# Xenopus laevis smchd1.L, SMC hinge domain-containing protein [A0A1L8FYP6]

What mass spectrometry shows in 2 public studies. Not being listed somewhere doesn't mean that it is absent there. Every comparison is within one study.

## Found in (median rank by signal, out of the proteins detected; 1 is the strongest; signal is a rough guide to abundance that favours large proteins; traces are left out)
- oocytes: #2400 of 5100 (1 study)

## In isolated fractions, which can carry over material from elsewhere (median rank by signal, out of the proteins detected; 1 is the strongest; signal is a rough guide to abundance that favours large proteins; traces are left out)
- egg extract, chromatin: #69 of 1200 (1 study)

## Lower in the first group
- chromatin-bound proteins from sperm chromatin incubated in Xenopus laevis egg extract; UV-C (2000 J/m2) treated vs untreated sperm chromatin, both in mock-depleted extract: 1.6× (n=4)

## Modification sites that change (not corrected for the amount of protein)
- S1925 phosphorylation (A0A974HG64): progesterone-matured Xenopus laevis oocytes injected with HA-TRIM21 mRNA; Gwl depletion vs control antibody, at germinal vesicle breakdown: 7.9× lower (n=5)
- S1925 phosphorylation (A0A974HG64): progesterone-matured Xenopus laevis oocytes injected with HA-TRIM21 mRNA; Gwl depletion vs control antibody, 4 h after germinal vesicle breakdown: 10× lower (n=5)